# Arhgap29 Rho GTPase-activating protein 29, Mus musculus

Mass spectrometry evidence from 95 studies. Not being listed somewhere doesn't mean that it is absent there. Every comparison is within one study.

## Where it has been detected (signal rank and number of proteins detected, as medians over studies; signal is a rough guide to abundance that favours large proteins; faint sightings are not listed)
• fetal liver HSPCs [#800 of 3800 (1 study)]
• kidney glomerulus [#1400 of 8800 (1 study)]
• glomeruli [#2000 of 9700 (1 study)]
• round spermatids [#1600 of 6100 (2 studies, 1400 to 1900)]
• gonadal adipose tissue [#1700 of 6400 (1 study)]
• podocytes [#1700 of 5500 (2 studies, 1100 to 2200)]
• bEnd.3 cells [#1800 of 5300 (2 studies, 1300 to 2200)]
• spermatocytes [#2000 of 7000 (1 study)]
• thoracic aorta [#2200 of 7900 (1 study)]
• liver endothelial cells [#1600 of 4100 (1 study)]
• femur [#2100 of 6200 (1 study)]
• subcutaneous adipose tissue [#2600 of 8700 (1 study)]
• liver sinusoidal endothelial cells [#2300 of 6500 (1 study)]
• spermatogonia [#2400 of 7300 (1 study)]
• pelvis [#2200 of 6100 (1 study)]
• visceral adipose tissue [#2700 of 8700 (1 study)]
• glomerular endothelial cells [#1800 of 4000 (1 study)]
• forearm bone [#2300 of 6400 (1 study)]
• testis [#2300 of 5900 (7 studies, 1100 to 3900)]
• lung [#2400 of 6500 (12 studies, middle half 2100 to 3200)]
• large intestine [#2700 of 7300 (1 study)]
• bone marrow [#2600 of 6200 (1 study)]
• mIMCD-3 cells [#2400 of 5100 (2 studies, 1600 to 3200)]
• ovary [#3000 of 7900 (1 study)]
• glomerulus [#2500 of 5100 (4 studies, 2000 to 3400)]
• adipose tissue [#3000 of 6500 (1 study)]
• pluripotent stem cells [#3200 of 7000 (1 study)]
• brown adipose tissue [#3000 of 6300 (2 studies, 2600 to 3400)]
• kidney [#2900 of 5800 (6 studies, 140 to 5400)]
• head [#3000 of 5800 (1 study)]
• brain [#3300 of 6700 (4 studies, 1900 to 6500)]
• spleen [#3700 of 7800 (2 studies, 1800 to 5500)]
• stomach [#3800 of 7700 (2 studies, 2200 to 5400)]
• cortical neurons [#3400 of 6000 (1 study)]
• heart [#3200 of 4900 (3 studies, 2800 to 3600)]
• liver [#3700 of 6400 (17 studies, middle half 3100 to 5000)]
• epididymal white adipose tissue [#3700 of 6100 (2 studies, 2500 to 4800)]
• brain endothelial cells [#3800 of 6400 (2 studies)]
• diaphragm [#3800 of 6100 (1 study)]
• subcutaneous white adipose tissue [#3800 of 6100 (3 studies, 1800 to 5100)]
• embryonic fibroblasts [#4100 of 6800 (9 studies, middle half 3200 to 4100)]
• embryo [#3700 of 5700 (1 study)]
• forebrain [#4400 of 7600 (1 study)]
• lung fibroblasts [#4200 of 7100 (1 study)]
• tenocytes [#4000 of 6200 (1 study)]
• skeletal muscle [#4600 of 7500 (2 studies, 4400 to 4700)]
• NIH-3T3 cells [#4300 of 6800 (1 study)]
• muscle stem cells [#4500 of 6900 (1 study)]
• fibroblasts [#4900 of 7900 (1 study)]
• embryo head [#4800 of 7400 (1 study)]

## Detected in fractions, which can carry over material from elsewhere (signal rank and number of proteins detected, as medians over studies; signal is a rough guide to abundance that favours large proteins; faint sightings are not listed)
• tail tendon, soluble fraction [#460 of 2600 (1 study)]
• lung, nuclear extract [#2100 of 7400 (1 study)]

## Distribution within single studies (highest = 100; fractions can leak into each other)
• liver 100, kidney 89, brain 56
• brain 100, lung 96, liver 68, gonadal adipose tissue 67, down to large intestine 34

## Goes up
• 32 °C vs 37 °C, both in 350 mOsm/l medium [quiescent primary lung fibroblasts from mice, grown to confluence in culture]: 1.4x (n=2)

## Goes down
• CYLD-deficient vs wild-type, day 4 of reprogramming [mouse embryonic fibroblasts and early iPSC colonies during reprogramming with Yamanaka factors]: quantified only in WT day 4 (n=3)
• medium from Atg7 knockout adipocytes vs medium from wild type adipocytes, both on high-fat diet [medium conditioned for 24 h by gonadal white adipose tissue adipocytes from high-fat-diet-fed mice]: 2.5x (n=4)
• advanced NASH (fibrotic) vs normal [liver of mice]: 2.3x (n=8)
• liver-specific Lonp1 knockout vs wild type [liver of mice]: 2x (n=3)
• osmotic stress (sucrose 450 mosm/L, 24 h) vs control medium, both mock transfected [mouse embryonic fibroblast (MEF) cells]: 3x (n=5)
• osmotic stress (sucrose 450 mosm/L, 24 h) vs control medium, both Bpgm knockdown [mouse embryonic fibroblast (MEF) cells]: 2x (n=5)
• imiquimod with vehicle gel vs vehicle gel only [back skin of adult mice]: 1.7x (n=6)
• NHWD870 (4 mg/kg, 3 weeks) vs untreated [testis of six-week-old male C57 mice]: 1.4x (n=3)

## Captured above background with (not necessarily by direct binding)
• IFT140 pull-down vs GFP control pull-down, in wild-type embryos [immunoprecipitates from E11.5 mouse embryos]: 2.5x (n=6)
• cilia-targeted BioID2 vs BioID2 alone, both wild type [streptavidin pull-downs from biotin-labelled mouse IMCD3 cells]: 3.1x (n=6, technical repeats)

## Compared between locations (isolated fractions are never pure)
• brain capillary fraction vs whole brain lysate [Mus musculus]: quantified only in brain capillaries (n=4)
• kidney vs brain [Mus musculus]: 1.6x higher (n=2)
• liver vs brain [Mus musculus]: 1.8x higher (n=2)
• lung vs liver, ZT7 [Mus musculus nuclear extract]: 2.5x higher (n=3)
• lung vs liver, ZT10 [Mus musculus nuclear extract]: 3.1x higher (n=3)
• mesangial cells vs endothelial cells [Mus musculus]: quantified only in endothelial (n=5)
• podocytes vs endothelial cells [Mus musculus]: 1.8x lower (n=5)

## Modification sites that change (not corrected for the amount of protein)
• S1028 phosphorylation (Q8CGF1): HBSS starvation (1 h) vs fed DMEM, in ULK1-re-expressing cells [ULK1/ULK2 double knockout mouse embryonic fibroblasts]: 2.3x lower (n=5)
• S1039 phosphorylation (Q8CGF1): insulin (100 nM, 10 min) vs no insulin, in antimycin A-treated cells [mouse 3T3-L1 adipocytes differentiated in culture]: 8.8x higher (n=4)
• S1040 phosphorylation (Q8CGF1): BCNU and auranofin (2 h) vs untreated, both stimulated with insulin [3T3-L1 adipocytes differentiated in culture from fibroblasts]: 2x lower (n=4)
• S1040 phosphorylation (Q8CGF1): insulin (100 nM, 10 min) vs no insulin, in control cells [mouse 3T3-L1 adipocytes differentiated in culture]: 10x higher (n=6)
• S1040 phosphorylation (Q8CGF1): insulin (100 nM, 10 min) vs no insulin, in MPQ-treated cells [mouse 3T3-L1 adipocytes differentiated in culture]: 12x higher (n=4)
• S1040 phosphorylation (Q8CGF1): dexamethasone vs untreated, both insulin-stimulated [mouse 3T3-L1 adipocytes differentiated in culture]: 2.5x lower (n=4)
• S1040 phosphorylation (Q8CGF1): antimycin A vs untreated, both insulin-stimulated [mouse 3T3-L1 adipocytes differentiated in culture]: 1.9x lower (n=4)
• S1040 phosphorylation (Q8CGF1): HBSS starvation (1 h) vs fed DMEM, in ULK1-re-expressing cells [ULK1/ULK2 double knockout mouse embryonic fibroblasts]: 3.6x lower (n=5)
• S1040 phosphorylation (Q8CGF1): day 3 vs day 1 after plating, wild-type Erk1 [mouse NIH3T3 cell clones stably expressing human Erk1]: 1.9x lower (n=3)
• S1148 phosphorylation (Q8CGF1): insulin (100 nM, 10 min) vs no insulin, in control cells [mouse 3T3-L1 adipocytes differentiated in culture]: 3.4x higher (n=6)
• S1148 phosphorylation (Q8CGF1): chronic insulin vs untreated, both insulin-stimulated [mouse 3T3-L1 adipocytes differentiated in culture]: 9.6x lower (n=4)
• S1149 phosphorylation (Q8CGF1): insulin stimulation vs no insulin, both untreated [3T3-L1 adipocytes differentiated in culture from fibroblasts]: 2.4x higher (n=4)
• S1149 phosphorylation (Q8CGF1): insulin (100 nM, 10 min) vs no insulin, in control cells [mouse 3T3-L1 adipocytes differentiated in culture]: 5.2x higher (n=6)
• S1149 phosphorylation (Q8CGF1): chronic insulin vs untreated, both insulin-stimulated [mouse 3T3-L1 adipocytes differentiated in culture]: 4.3x lower (n=4)
• S1149 phosphorylation (Q8CGF1): dexamethasone vs untreated, both insulin-stimulated [mouse 3T3-L1 adipocytes differentiated in culture]: 2x lower (n=4)
• S1149 phosphorylation (Q8CGF1): TNF vs untreated, both insulin-stimulated [mouse 3T3-L1 adipocytes differentiated in culture]: 2.4x lower (n=4)
• S1149 phosphorylation (Q8CGF1): antimycin A vs untreated, both insulin-stimulated [mouse 3T3-L1 adipocytes differentiated in culture]: 1.7x lower (n=4)
• S169 phosphorylation (Q8CGF1): HBSS starvation (1 h) vs fed DMEM, in ULK1-re-expressing cells [ULK1/ULK2 double knockout mouse embryonic fibroblasts]: 2.3x lower (n=5)
• S171 phosphorylation (Q8CGF1): dexamethasone vs untreated, both insulin-stimulated [mouse 3T3-L1 adipocytes differentiated in culture]: 1.6x lower (n=4)
• S176 phosphorylation (Q8CGF1): dexamethasone vs untreated, both insulin-stimulated [mouse 3T3-L1 adipocytes differentiated in culture]: 1.8x lower (n=4)
• S190 phosphorylation (Q8CGF1): 32 °C vs 37 °C, both in 350 mOsm/l medium [quiescent primary lung fibroblasts from mice, grown to confluence in culture]: 2.1x higher (n=2)
• S521 phosphorylation (Q8CGF1): 450 mOsm/l medium vs 350 mOsm/l control, both at 37 °C [quiescent primary lung fibroblasts from mice, grown to confluence in culture]: 1.5x higher (n=2)
• S554 phosphorylation (Q8CGF1): insulin (100 nM, 10 min) vs no insulin, in dexamethasone-treated cells [mouse 3T3-L1 adipocytes differentiated in culture]: 2.7x lower (n=4)
• S554 phosphorylation (Q8CGF1): dexamethasone vs untreated, both insulin-stimulated [mouse 3T3-L1 adipocytes differentiated in culture]: 4.4x lower (n=4)
• S554 phosphorylation (Q8CGF1): antimycin A vs untreated, both insulin-stimulated [mouse 3T3-L1 adipocytes differentiated in culture]: 2.1x lower (n=4)
• S561 phosphorylation (Q8CGF1): chronic insulin vs untreated, both insulin-stimulated [mouse 3T3-L1 adipocytes differentiated in culture]: 1.9x lower (n=4)
• S561 phosphorylation (Q8CGF1): dexamethasone vs untreated, both insulin-stimulated [mouse 3T3-L1 adipocytes differentiated in culture]: 2.8x lower (n=4)
• S561 phosphorylation (Q8CGF1): 32 °C vs 37 °C, both in 350 mOsm/l medium [quiescent primary lung fibroblasts from mice, grown to confluence in culture]: 1.8x higher (n=2)
• S622 phosphorylation (Q8CGF1): TrkC D240A;D242A knock-in vs wild type [cortex of 4-6 week-old mice]: 1.5x higher (n=4)
• S920 phosphorylation (Q8CGF1): BCNU and auranofin (2 h) vs untreated, both without insulin [3T3-L1 adipocytes differentiated in culture from fibroblasts]: 2.5x higher (n=4)
• S920 phosphorylation (Q8CGF1): BCNU and auranofin (2 h) vs untreated, both stimulated with insulin [3T3-L1 adipocytes differentiated in culture from fibroblasts]: 1.5x higher (n=4)
• S920 phosphorylation (Q8CGF1): insulin stimulation vs no insulin, both untreated [3T3-L1 adipocytes differentiated in culture from fibroblasts]: 6.7x higher (n=4)
• S920 phosphorylation (Q8CGF1): insulin (100 nM, 10 min) vs no insulin, in control cells [mouse 3T3-L1 adipocytes differentiated in culture]: 4.1x higher (n=6)
• S920 phosphorylation (Q8CGF1): insulin (100 nM, 10 min) vs no insulin, in MPQ-treated cells [mouse 3T3-L1 adipocytes differentiated in culture]: 5.6x higher (n=4)
• S920 phosphorylation (Q8CGF1): dexamethasone vs untreated, both insulin-stimulated [mouse 3T3-L1 adipocytes differentiated in culture]: 2.1x lower (n=4)
• S920 phosphorylation (Q8CGF1): HBSS starvation (1 h) vs fed DMEM, in ULK1-re-expressing cells [ULK1/ULK2 double knockout mouse embryonic fibroblasts]: 1.9x lower (n=5)
• S937 phosphorylation (Q8CGF1): BCNU and auranofin (2 h) vs untreated, both without insulin [3T3-L1 adipocytes differentiated in culture from fibroblasts]: 1.8x lower (n=4)
• S937 phosphorylation (Q8CGF1): BCNU and auranofin (2 h) vs untreated, both stimulated with insulin [3T3-L1 adipocytes differentiated in culture from fibroblasts]: 1.9x lower (n=4)
• S937 phosphorylation (Q8CGF1): dexamethasone vs untreated, both unstimulated [mouse 3T3-L1 adipocytes differentiated in culture]: 2.2x lower (n=4)